# Alkyne-myristate-labelled proteins of Zymoseptoria tritici yeast-like cells with and without myristic acid competition

N-myristoyltransferase (NMT) attaches the 14-carbon fatty acid myristate to an N-terminal glycine of selected proteins, often helping them bind membranes. Cultured yeast-like cells of the wheat pathogen were fed an alkyne-tagged myristate analogue. Labelled proteins were then tagged with biotin by click chemistry and captured on streptavidin beads. Adding excess natural myristic acid competes with the analogue, so proteins captured less under competition are likely genuine NMT substrates.

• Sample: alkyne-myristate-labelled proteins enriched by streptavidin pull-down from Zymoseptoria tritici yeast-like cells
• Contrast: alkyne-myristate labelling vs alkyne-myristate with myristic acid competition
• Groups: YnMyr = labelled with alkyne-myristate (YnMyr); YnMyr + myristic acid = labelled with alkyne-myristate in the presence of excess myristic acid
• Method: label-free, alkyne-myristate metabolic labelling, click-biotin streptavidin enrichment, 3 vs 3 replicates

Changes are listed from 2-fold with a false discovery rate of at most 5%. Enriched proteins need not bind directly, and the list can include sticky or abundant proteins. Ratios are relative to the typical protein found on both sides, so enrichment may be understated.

Of 583 proteins tested, 18 were enriched.

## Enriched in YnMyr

| symbol | protein | fold change | q |
| --- | --- | --- | --- |
| MYCGRDRAFT_70929 | Protein kinase domain-containing protein | 46× | 0.002 |
| MgGpa3 | G-protein alpha subunit | 10× | 0.002 |
| MYCGRDRAFT_91369 | Protein SIP5 | 9.3× | 0.01 |
| MYCGRDRAFT_73048 | Calcium-binding protein NCS-1 | 9.2× | 0.005 |
| MYCGRDRAFT_117734 | Serine/threonine protein kinase complex beta subunit | 9× | 0.002 |
| MYCGRDRAFT_104020 | Helix-turn-helix domain-containing protein | 7.2× | 0.002 |
| MYCGRDRAFT_98945 | ADP-ribosylation factor-like protein 1 | 6.7× | 0.002 |
| MYCGRDRAFT_49647 | DnaJ-domain-containing protein | 6.5× | 0.01 |
| MYCGRDRAFT_90268 | DC-UbP/UBTD2 N-terminal domain-containing protein | 5.8× | 0.006 |
| MYCGRDRAFT_98681 | Snf7-domain-containing protein | 5.7× | 0.008 |
| MYCGRDRAFT_47614 | DUF221-domain-containing protein | 5.6× | 0.02 |
| PP2C1 | Protein phosphatase 2C protein 1 | 5.3× | 0.0009 |
| MgPPZ1 | Serine/threonine-protein phosphatase | 5× | 0.004 |
| MgGpa1 | G-protein alpha subunit | 4.8× | 0.002 |
| MYCGRDRAFT_31461 | ARF/SAR superfamily | 4.8× | 0.0009 |
| MYCGRDRAFT_102943 | ADP-ribosylation factor | 4.7× | 0.002 |
| MYCGRDRAFT_61250 | 26S proteasome regulatory subunit 4 homolog | 3.5× | 0.003 |
| MYCGRDRAFT_31477 | Anthranilate phosphoribosyltransferase | 2.9× | 0.03 |

Most of the proteins favoured by probe labelling belong to families that are well-known N-myristoylation substrates in other eukaryotes: G-protein alpha subunits, ARF and ARF-like GTPases, the calcium sensor NCS-1, the beta subunit of the SNF1/AMPK kinase complex, a Snf7-family ESCRT protein and two protein phosphatases. The proteasome regulatory subunit 4 homolog corresponds to Rpt2, which is N-myristoylated in budding yeast. These values come from a bead enrichment, so they reflect probe capture rather than the overall abundance of each protein in the cell.